BSG Basigin in Bos taurus

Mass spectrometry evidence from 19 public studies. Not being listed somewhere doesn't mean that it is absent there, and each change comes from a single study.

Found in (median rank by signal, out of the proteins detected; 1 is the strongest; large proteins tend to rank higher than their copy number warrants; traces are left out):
- cumulus cells	no. 140 of 2100 (1 study)
- granulosa cells	no. 360 of 4100 (1 study)
- myoblasts	no. 480 of 4800 (1 study)
- blastocyst	no. 320 of 2200 (2 studies, 200 to 450)
- endometrial epithelial cells	no. 320 of 1700 (1 study)
- sperm	no. 340 of 1700 (3 studies, 260 to 620)
- testis	no. 690 of 4400 (1 study)
- MDBK cells (Bos taurus with Caprine alphaherpesvirus 1)	no. 690 of 3100 (1 study)
- MDBK cells	no. 700 of 3100 (1 study)
- milk (Bos mutus with Bos taurus)	no. 280 of 410 (1 study)
- corpus luteum	no. 650 of 1700 (1 study)
- 4-6 cell embryo	no. 830 of 1600 (1 study)
- embryo	no. 880 of 1700 (1 study)
- 8-12 cell embryo	no. 900 of 1600 (1 study)
- anterior pituitary	no. 1800 of 3800 (1 study)

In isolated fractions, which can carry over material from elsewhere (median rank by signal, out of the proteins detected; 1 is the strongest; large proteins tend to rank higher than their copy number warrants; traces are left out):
- rod outer segments, membranes	no. 20 of 2900 (1 study)
- milk, extracellular vesicles	no. 54 of 500 (1 study)
- heart, mitochondria	no. 290 of 3500 (1 study)
- seminal plasma, extracellular vesicles	no. 220 of 1800 (1 study)
- liver, membranes	no. 200 of 1000 (1 study)

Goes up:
- pregnancy month >7 vs month 1-2 — corpus luteum of German Fleckvieh dairy cows — 1.8× (n=8)